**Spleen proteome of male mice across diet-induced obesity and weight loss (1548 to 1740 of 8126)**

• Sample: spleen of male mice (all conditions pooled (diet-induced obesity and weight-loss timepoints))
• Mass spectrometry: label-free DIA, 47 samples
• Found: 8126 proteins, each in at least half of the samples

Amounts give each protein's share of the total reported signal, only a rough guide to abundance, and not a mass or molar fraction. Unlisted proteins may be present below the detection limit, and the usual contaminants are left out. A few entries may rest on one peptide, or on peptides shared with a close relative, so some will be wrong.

| rank | gene | accession | protein | amount (ppm) | detected in |
| --- | --- | --- | --- | --- | --- |
| 1548 | Trap1 | Q9CQN1 | Heat shock protein 75 kDa, mitochondrial | 67 | 47/47 |
| 1549 | Ncf1 | Q09014 | Neutrophil cytosol factor 1 | 67 | 47/47 |
| 1550 | Sh3glb1 | Q9JK48 | Endophilin-B1 | 67 | 47/47 |
| 1551 | Lxn | P70202 | Latexin | 67 | 47/47 |
| 1552 | Srp9 | P49962 | Signal recognition particle 9 kDa protein | 67 | 47/47 |
| 1553 | Psmb5 | O55234 | Proteasome subunit beta type-5 | 67 | 47/47 |
| 1554 | Itpa | Q9D892 | Inosine triphosphate pyrophosphatase | 67 | 47/47 |
| 1555 | Abraxas2 | Q3TCJ1 | BRISC complex subunit Abraxas 2 | 67 | 47/47 |
| 1556 | Gstt2 | Q61133 | Glutathione S-transferase theta-2 | 67 | 47/47 |
| 1557 | Lrrc47 | Q505F5 | Leucine-rich repeat-containing protein 47 | 67 | 47/47 |
| 1558 | Psmc6 | P62334 | 26S proteasome regulatory subunit 10B | 67 | 47/47 |
| 1559 | Nceh1 | Q8BLF1 | Neutral cholesterol ester hydrolase 1 | 67 | 47/47 |
| 1560 | Cmpk2 | Q3U5Q7 | UMP-CMP kinase 2, mitochondrial | 67 | 47/47 |
| 1561 | Abhd12 | Q99LR1 | Lysophosphatidylserine lipase ABHD12 | 67 | 47/47 |
| 1562 | Hibadh | Q99L13 | 3-hydroxyisobutyrate dehydrogenase, mitochondrial | 66 | 47/47 |
| 1563 | Lrpap1 | P55302 | Alpha-2-macroglobulin receptor-associated protein | 66 | 47/47 |
| 1564 | Igkv12-41 | P01635 | Immunoglobulin kappa chain variable 12-41 | 66 | 47/47 |
| 1565 | Arpp19 | P56212 | cAMP-regulated phosphoprotein 19 | 66 | 47/47 |
| 1566 | H6pd | Q8CFX1 | GDH/6PGL endoplasmic bifunctional protein | 66 | 47/47 |
| 1567 | Gfus | P23591 | GDP-L-fucose synthase | 66 | 47/47 |
| 1568 | Mogs | Q80UM7 | Mannosyl-oligosaccharide glucosidase | 66 | 47/47 |
| 1569 | Rassf4 | Q8CB96 | Ras association domain-containing protein 4 | 66 | 47/47 |
| 1570 | Fabp3 | P11404 | Fatty acid-binding protein, heart | 66 | 47/47 |
| 1571 | Stat3 | P42227 | Signal transducer and activator of transcription 3 | 66 | 47/47 |
| 1572 | Akr1b8 | P45377 | Aldose reductase-related protein 2 | 66 | 47/47 |
| 1573 | Arl8b | Q9CQW2 | ADP-ribosylation factor-like protein 8B | 66 | 47/47 |
| 1574 | Ndufb3 | Q9CQZ6 | NADH dehydrogenase [ubiquinone] 1 beta subcomplex subunit 3 | 66 | 47/47 |
| 1575 | Gnai1 | B2RSH2 | Guanine nucleotide-binding protein G(i) subunit alpha-1 | 66 | 45/47 |
| 1576 | Tgtp2/Tgtp1 | Q3T9E4 | T-cell-specific guanine nucleotide triphosphate-binding protein 2 | 66 | 47/47 |
| 1577 | Ghitm | Q91VC9 | Growth hormone-inducible transmembrane protein | 66 | 47/47 |
| 1578 | Lama3 | Q61789 | Laminin subunit alpha-3 | 66 | 47/47 |
| 1579 | Ubxn2b | Q0KL01 | UBX domain-containing protein 2B | 66 | 47/47 |
| 1580 | Mfge8 | P21956 | Lactadherin | 66 | 47/47 |
| 1581 | Birc6 | O88738 | Dual E2 ubiquitin-conjugating enzyme/E3 ubiquitin-protein ligase BIRC6 | 66 | 47/47 |
| 1582 | Etfdh | Q921G7 | Electron transfer flavoprotein-ubiquinone oxidoreductase, mitochondrial | 65 | 47/47 |
| 1583 | Nae1 | Q8VBW6 | NEDD8-activating enzyme E1 regulatory subunit | 65 | 47/47 |
| 1584 | Tfam | P40630 | Transcription factor A, mitochondrial | 65 | 47/47 |
| 1585 | Sdf2l1 | Q9ESP1 | Stromal cell-derived factor 2-like protein 1 | 65 | 47/47 |
| 1586 | Gpx4 | O70325 | Phospholipid hydroperoxide glutathione peroxidase GPX4 | 65 | 47/47 |
| 1587 | Nfkb1 | P25799 | Nuclear factor NF-kappa-B p105 subunit | 65 | 47/47 |
| 1588 | Bak1 | O08734 | Bcl-2 homologous antagonist/killer | 65 | 47/47 |
| 1589 | Sec22b | O08547 | Vesicle-trafficking protein SEC22b | 65 | 47/47 |
| 1590 | Hspa4l | P48722 | Heat shock 70 kDa protein 4L | 65 | 47/47 |
| 1591 | Slc16a1 | P53986 | Monocarboxylate transporter 1 | 65 | 47/47 |
| 1592 | Septin8 | Q8CHH9 | Septin-8 | 65 | 47/47 |
| 1593 | Znf207 | Q9JMD0 | BUB3-interacting and GLEBS motif-containing protein ZNF207 | 65 | 47/47 |
| 1594 | Timp3 | P39876 | Metalloproteinase inhibitor 3 | 65 | 47/47 |
| 1595 | Pcca | Q91ZA3 | Propionyl-CoA carboxylase alpha chain, mitochondrial | 65 | 47/47 |
| 1596 | Rab11fip2 | G3XA57 | Rab11 family-interacting protein 2 | 65 | 47/47 |
| 1597 | Eps15 | P42567 | Epidermal growth factor receptor substrate 15 | 65 | 47/47 |
| 1598 | Nt5c2 | Q3V1L4 | Cytosolic purine 5'-nucleotidase | 65 | 47/47 |
| 1599 | H2-DMa | P28078 | Class II histocompatibility antigen, M alpha chain | 65 | 47/47 |
| 1600 | Mcm6 | P97311 | DNA replication licensing factor MCM6 | 65 | 47/47 |
| 1601 | Mdp1 | Q9D967 | Magnesium-dependent phosphatase 1 | 65 | 47/47 |
| 1602 | Srsf9 | Q9D0B0 | Serine/arginine-rich splicing factor 9 | 65 | 47/47 |
| 1603 | Uchl5 | Q9WUP7 | Ubiquitin carboxyl-terminal hydrolase isozyme L5 | 65 | 47/47 |
| 1604 | Ranbp3 | Q9CT10 | Ran-binding protein 3 | 65 | 47/47 |
| 1605 | Asph | Q8BSY0 | Aspartyl/asparaginyl beta-hydroxylase | 64 | 47/47 |
| 1606 | Sf3b4 | Q8QZY9 | Splicing factor 3B subunit 4 | 64 | 47/47 |
| 1607 | Umps | P13439 | Uridine 5'-monophosphate synthase | 64 | 47/47 |
| 1608 | Gstm2 | P15626 | Glutathione S-transferase Mu 2 | 64 | 47/47 |
| 1609 | Ak1 | Q9R0Y5 | Adenylate kinase isoenzyme 1 | 64 | 47/47 |
| 1610 | Ptk7 | Q8BKG3 | Inactive tyrosine-protein kinase 7 | 64 | 47/47 |
| 1611 | Tram1 | Q91V04 | Translocating chain-associated membrane protein 1 | 64 | 47/47 |
| 1612 | Ipo7 | Q9EPL8 | Importin-7 | 64 | 47/47 |
| 1613 | Cfb | P04186 | Complement factor B | 64 | 47/47 |
| 1614 | Cd180 | Q62192 | CD180 antigen | 64 | 47/47 |
| 1615 | Chchd3 | Q9CRB9 | MICOS complex subunit Mic19 | 64 | 47/47 |
| 1616 | Rab1b | Q9D1G1 | Ras-related protein Rab-1B | 64 | 47/47 |
| 1617 | Phf5a | P83870 | PHD finger-like domain-containing protein 5A | 64 | 47/47 |
| 1618 | Acsl1 | P41216 | Long-chain-fatty-acid--CoA ligase 1 | 64 | 47/47 |
| 1619 | Xrn2 | Q9DBR1 | 5'-3' exoribonuclease 2 | 64 | 47/47 |
| 1620 | Uba5 | Q8VE47 | Ubiquitin-like modifier-activating enzyme 5 | 64 | 47/47 |
| 1621 | Cab39 | Q06138 | Calcium-binding protein 39 | 64 | 47/47 |
| 1622 | Tmed5 | Q9CXE7 | Transmembrane emp24 domain-containing protein 5 | 64 | 47/47 |
| 1623 | Gstm5 | P48774 | Glutathione S-transferase Mu 5 | 64 | 47/47 |
| 1624 | Dpp4 | P28843 | Dipeptidyl peptidase 4 | 64 | 47/47 |
| 1625 | Timm8a1 | Q9WVA2 | Mitochondrial import inner membrane translocase subunit Tim8 A | 63 | 47/47 |
| 1626 | Hsd17b13 | Q8VCR2 | 17-beta-hydroxysteroid dehydrogenase 13 | 63 | 47/47 |
| 1627 | Rab32 | Q9CZE3 | Ras-related protein Rab-32 | 63 | 47/47 |
| 1628 | Rigi | Q6Q899 | Antiviral innate immune response receptor RIG-I | 63 | 47/47 |
| 1629 | Arl1 | P61211 | ADP-ribosylation factor-like protein 1 | 63 | 47/47 |
| 1630 | Atg3 | Q9CPX6 | Ubiquitin-like-conjugating enzyme ATG3 | 63 | 47/47 |
| 1631 | Nsun2 | Q1HFZ0 | RNA cytosine C(5)-methyltransferase NSUN2 | 63 | 47/47 |
| 1632 | Ist1 | Q9CX00 | IST1 homolog | 63 | 47/47 |
| 1633 | Rps6ka3 | P18654 | Ribosomal protein S6 kinase alpha-3 | 63 | 47/47 |
| 1634 | Pvalb | P32848 | Parvalbumin alpha | 63 | 47/47 |
| 1635 | Esyt2 | Q3TZZ7 | Extended synaptotagmin-2 | 63 | 47/47 |
| 1636 | Pspc1 | Q8R326 | Paraspeckle component 1 | 63 | 47/47 |
| 1637 | Xdh | Q00519 | Xanthine dehydrogenase/oxidase | 63 | 47/47 |
| 1638 | Pklr | P53657 | Pyruvate kinase PKLR | 63 | 47/47 |
| 1639 | Sugt1 | Q9CX34 | Protein SGT1 homolog | 63 | 47/47 |
| 1640 | Ppp6r1 | Q7TSI3 | Serine/threonine-protein phosphatase 6 regulatory subunit 1 | 62 | 47/47 |
| 1641 | Diaph1 | O08808 | Protein diaphanous homolog 1 | 62 | 47/47 |
| 1642 | Ubxn1 | Q922Y1 | UBX domain-containing protein 1 | 62 | 47/47 |
| 1643 | Safb | D3YXK2 | Scaffold attachment factor B1 | 62 | 47/47 |
| 1644 | Ddi2 | A2ADY9 | Protein DDI1 homolog 2 | 62 | 47/47 |
| 1645 | Vps25 | Q9CQ80 | Vacuolar protein-sorting-associated protein 25 | 62 | 47/47 |
| 1646 | Irgm1 | Q60766 | Immunity-related GTPase family M protein 1 | 62 | 47/47 |
| 1647 | Cnpy2 | Q9QXT0 | Protein canopy homolog 2 | 62 | 47/47 |
| 1648 | Cttn | Q60598 | Src substrate cortactin | 62 | 47/47 |
| 1649 | Aldh16a1 | Q571I9 | Aldehyde dehydrogenase family 16 member A1 | 62 | 47/47 |
| 1650 | Rbx1 | P62878 | E3 ubiquitin-protein ligase RBX1 | 62 | 46/47 |
| 1651 | Dctn1 | O08788 | Dynactin subunit 1 | 62 | 47/47 |
| 1652 | Ap2s1 | P62743 | AP-2 complex subunit sigma | 62 | 47/47 |
| 1653 | Napsa | O09043 | Napsin-A | 62 | 47/47 |
| 1654 | Rbm25 | B2RY56 | RNA-binding protein 25 | 62 | 47/47 |
| 1655 | Rrm1 | P07742 | Ribonucleoside-diphosphate reductase large subunit | 62 | 47/47 |
| 1656 | Cd22 | P35329 | B-cell receptor CD22 | 62 | 47/47 |
| 1657 | Gsta3 | P30115 | Glutathione S-transferase A3 | 62 | 47/47 |
| 1658 | Iars2 | Q8BIJ6 | Isoleucine--tRNA ligase, mitochondrial | 62 | 47/47 |
| 1659 | Mapk14 | P47811 | Mitogen-activated protein kinase 14 | 62 | 47/47 |
| 1660 | Atp6v1g1 | Q9CR51 | V-type proton ATPase subunit G 1 | 62 | 47/47 |
| 1661 | Clca3a1 | Q9QX15 | Calcium-activated chloride channel regulator 3A-1 | 62 | 47/47 |
| 1662 | Hspb1 | P14602 | Heat shock protein beta-1 | 62 | 47/47 |
| 1663 | Pitpnb | P53811 | Phosphatidylinositol transfer protein beta isoform | 62 | 47/47 |
| 1664 | Sh3bp1 | P55194 | SH3 domain-binding protein 1 | 61 | 47/47 |
| 1665 | Pycr2 | Q922Q4 | Pyrroline-5-carboxylate reductase 2 | 61 | 47/47 |
| 1666 | Bles03 | Q8VD62 | UPF0696 protein C11orf68 homolog | 61 | 47/47 |
| 1667 | Kcnab2 | P62482 | Voltage-gated potassium channel subunit beta-2 | 61 | 47/47 |
| 1668 | Scfd1 | Q8BRF7 | Sec1 family domain-containing protein 1 | 61 | 47/47 |
| 1669 | Gvin1 | Q80SU7 | Interferon-induced very large GTPase 1 | 61 | 47/47 |
| 1670 | Casp8 | O89110 | Caspase-8 | 61 | 47/47 |
| 1671 | Vta1 | Q9CR26 | Vacuolar protein sorting-associated protein VTA1 homolog | 61 | 47/47 |
| 1672 | Snrpc | Q62241 | U1 small nuclear ribonucleoprotein C | 61 | 47/47 |
| 1673 | Pdap1 | Q3UHX2 | 28 kDa heat- and acid-stable phosphoprotein | 61 | 47/47 |
| 1674 | Ncf2 | O70145 | Neutrophil cytosol factor 2 | 61 | 47/47 |
| 1675 | Cpa1 | Q7TPZ8 | Carboxypeptidase A1 | 61 | 47/47 |
| 1676 | Tra2a | Q6PFR5 | Transformer-2 protein homolog alpha | 61 | 47/47 |
| 1677 | Gcn1 | E9PVA8 | Stalled ribosome sensor GCN1 | 61 | 47/47 |
| 1678 | P01646 | P01646 | Ig kappa chain V-V region HP 123E6 | 61 | 47/47 |
| 1679 | Mcts1 | Q9DB27 | Malignant T-cell-amplified sequence 1 | 61 | 47/47 |
| 1680 | Ppp1r12a | Q9DBR7 | Protein phosphatase 1 regulatory subunit 12A | 61 | 47/47 |
| 1681 | Wdr46 | Q9Z0H1 | WD repeat-containing protein 46 | 61 | 47/47 |
| 1682 | Celf2 | Q9Z0H4 | CUGBP Elav-like family member 2 | 61 | 47/47 |
| 1683 | Arf6 | P62331 | ADP-ribosylation factor 6 | 61 | 47/47 |
| 1684 | Apool | Q78IK4 | MICOS complex subunit Mic27 | 61 | 47/47 |
| 1685 | Gns | Q8BFR4 | N-acetylglucosamine-6-sulfatase | 61 | 47/47 |
| 1686 | Ggct | Q9D7X8 | Gamma-glutamylcyclotransferase | 61 | 47/47 |
| 1687 | Lzic | Q8K3C3 | Protein LZIC | 61 | 47/47 |
| 1688 | Sorbs1 | Q62417 | Sorbin and SH3 domain-containing protein 1 | 61 | 47/47 |
| 1689 | Sipa1 | P46062 | Signal-induced proliferation-associated protein 1 | 61 | 47/47 |
| 1690 | Dpy30 | Q99LT0 | Protein dpy-30 homolog | 60 | 47/47 |
| 1691 | Slc2a3 | P32037 | Solute carrier family 2, facilitated glucose transporter member 3 | 60 | 47/47 |
| 1692 | Pccb | Q99MN9 | Propionyl-CoA carboxylase beta chain, mitochondrial | 60 | 47/47 |
| 1693 | Por | P37040 | NADPH--cytochrome P450 reductase | 60 | 47/47 |
| 1694 | Itga1 | Q3V3R4 | Integrin alpha-1 | 60 | 47/47 |
| 1695 | Ctnna1 | P26231 | Catenin alpha-1 | 60 | 47/47 |
| 1696 | Atp2b4 | Q6Q477 | Plasma membrane calcium-transporting ATPase 4 | 60 | 47/47 |
| 1697 | Nmt1 | O70310 | Glycylpeptide N-tetradecanoyltransferase 1 | 60 | 47/47 |
| 1698 | Stt3b | Q3TDQ1 | Dolichyl-diphosphooligosaccharide--protein glycosyltransferase subunit STT3B | 60 | 47/47 |
| 1699 | Msra | Q9D6Y7 | Mitochondrial peptide methionine sulfoxide reductase | 60 | 47/47 |
| 1700 | P01801 | P01801 | Ig heavy chain V-III region J606 | 60 | 47/47 |
| 1701 | Prpsap2 | Q8R574 | Phosphoribosyl pyrophosphate synthase-associated protein 2 | 60 | 47/47 |
| 1702 | Nmral1 | Q8K2T1 | NmrA-like family domain-containing protein 1 | 60 | 47/47 |
| 1703 | RtcA | Q9D7H3 | RNA 3'-terminal phosphate cyclase | 60 | 47/47 |
| 1704 | Ahsg | P29699 | Alpha-2-HS-glycoprotein | 60 | 47/47 |
| 1705 | Prpf40a | Q9R1C7 | Pre-mRNA-processing factor 40 homolog A | 60 | 47/47 |
| 1706 | Ociad1 | Q9CRD0 | OCIA domain-containing protein 1 | 60 | 47/47 |
| 1707 | Usp39 | Q3TIX9 | Ubiquitin carboxyl-terminal hydrolase 39 | 60 | 47/47 |
| 1708 | Usp7 | Q6A4J8 | Ubiquitin carboxyl-terminal hydrolase 7 | 60 | 47/47 |
| 1709 | Carhsp1 | Q9CR86 | Calcium-regulated heat stable protein 1 | 60 | 47/47 |
| 1710 | Skic8 | Q9ERF3 | Superkiller complex protein 8 | 60 | 47/47 |
| 1711 | Hook2 | Q7TMK6 | Protein Hook homolog 2 | 60 | 47/47 |
| 1712 | Dr1 | Q91WV0 | Protein Dr1 | 60 | 47/47 |
| 1713 | Prpf38b | Q80SY5 | Pre-mRNA-splicing factor 38B | 59 | 47/47 |
| 1714 | Dynlrb1 | P62627 | Dynein light chain roadblock-type 1 | 59 | 47/47 |
| 1715 | Psat1 | Q99K85 | Phosphoserine aminotransferase | 59 | 47/47 |
| 1716 | Ctbp2 | P56546 | C-terminal-binding protein 2 | 59 | 47/47 |
| 1717 | Adpgk | Q8VDL4 | ADP-dependent glucokinase | 59 | 47/47 |
| 1718 | Arglu1 | Q3UL36 | Arginine and glutamate-rich protein 1 | 59 | 47/47 |
| 1719 | Ap3d1 | O54774 | AP-3 complex subunit delta-1 | 59 | 47/47 |
| 1720 | Ndufa5 | Q9CPP6 | NADH dehydrogenase [ubiquinone] 1 alpha subcomplex subunit 5 | 59 | 47/47 |
| 1721 | Iigp1 | Q9QZ85 | Interferon-inducible GTPase 1 | 59 | 47/47 |
| 1722 | Ncbp1 | Q3UYV9 | Nuclear cap-binding protein subunit 1 | 59 | 47/47 |
| 1723 | Npepl1 | Q6NSR8 | Probable aminopeptidase NPEPL1 | 59 | 47/47 |
| 1724 | Cul7 | Q8VE73 | Cullin-7 | 59 | 47/47 |
| 1725 | Prkcb | P68404 | Protein kinase C beta type | 59 | 47/47 |
| 1726 | Lrrfip1 | Q3UZ39 | Leucine-rich repeat flightless-interacting protein 1 | 59 | 47/47 |
| 1727 | Cops6 | O88545 | COP9 signalosome complex subunit 6 | 59 | 47/47 |
| 1728 | Slc66a3 | Q8C6U2 | Solute carrier family 66 member 3 | 59 | 47/47 |
| 1729 | Ptpn11 | P35235 | Tyrosine-protein phosphatase non-receptor type 11 | 59 | 47/47 |
| 1730 | Fcgr2 | P08101 | Low affinity immunoglobulin gamma Fc region receptor II | 59 | 47/47 |
| 1731 | Srp14 | P16254 | Signal recognition particle 14 kDa protein | 59 | 47/47 |
| 1732 | Pnn | O35691 | Pinin | 59 | 47/47 |
| 1733 | Ctnnbl1 | Q9CWL8 | Beta-catenin-like protein 1 | 59 | 47/47 |
| 1734 | Gatd1 | Q8BFQ8 | Glutamine amidotransferase-like class 1 domain-containing protein 1 | 59 | 47/47 |
| 1735 | Atp6v1h | Q8BVE3 | V-type proton ATPase subunit H | 59 | 47/47 |
| 1736 | Hk3 | Q3TRM8 | Hexokinase-3 | 59 | 47/47 |
| 1737 | Glg1 | Q61543 | Golgi apparatus protein 1 | 58 | 47/47 |
| 1738 | Adam10 | O35598 | Disintegrin and metalloproteinase domain-containing protein 10 | 58 | 47/47 |
| 1739 | Dhdh | Q9DBB8 | Trans-1,2-dihydrobenzene-1,2-diol dehydrogenase | 58 | 47/47 |
| 1740 | Esrrb | Q61539 | Steroid hormone receptor ERR2 | 58 | 47/47 |